# LOC100790578 Uncharacterized protein, Glycine max

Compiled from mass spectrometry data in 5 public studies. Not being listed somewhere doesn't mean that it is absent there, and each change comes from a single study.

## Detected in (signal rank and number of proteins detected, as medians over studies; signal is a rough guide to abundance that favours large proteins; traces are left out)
radicle  #530 of 3100 (1 study)
leaf  #990 of 4500 (2 studies, 430 to 1600)
root  #1300 of 5500 (1 study)
tempeh (microbial community with Glycine max)  #580 of 1100 (1 study)